# Bacillus subtilis ynzH (Uncharacterized protein YnzH)

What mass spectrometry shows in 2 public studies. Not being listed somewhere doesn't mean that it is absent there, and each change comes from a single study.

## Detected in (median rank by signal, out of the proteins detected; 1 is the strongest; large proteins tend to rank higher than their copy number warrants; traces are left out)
- spores [#170 of 1300 (1 study)]

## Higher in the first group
- pellicle biofilm of Bacillus subtilis NCIB 3610; 20 h vs 8 h of biofilm growth: quantified only in 20 h (n=3)
- pellicle biofilm of Bacillus subtilis NCIB 3610; 32 h vs 8 h of biofilm growth: quantified only in 32 h (n=3)